Title: XP_017268268.1 (enoyl-CoA hydratase, mitochondrial), Kryptolebias marmoratus

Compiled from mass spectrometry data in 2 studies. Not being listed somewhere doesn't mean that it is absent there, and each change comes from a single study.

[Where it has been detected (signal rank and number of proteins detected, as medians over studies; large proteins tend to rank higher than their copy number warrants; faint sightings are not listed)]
liver  #210 of 800 (1 study)
brain  #260 of 810 (1 study)
forebrain  #720 of 1200 (1 study)